**PDP1 – Pyruvate dehydrogenase phosphatase catalytic subunit 1 in Macaca fascicularis**

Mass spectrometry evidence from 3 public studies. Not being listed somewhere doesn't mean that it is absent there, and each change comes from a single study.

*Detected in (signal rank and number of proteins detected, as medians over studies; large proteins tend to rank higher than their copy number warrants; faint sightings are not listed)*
sperm; rank 650 of 1500 (1 study)
cerebral cortex; rank 2500 of 5300 (1 study)
spinal cord; rank 3400 of 5200 (1 study)

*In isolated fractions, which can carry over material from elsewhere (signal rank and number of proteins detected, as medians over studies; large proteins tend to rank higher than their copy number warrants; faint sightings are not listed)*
cerebral cortex, synaptosomes; rank 2100 of 7900 (1 study)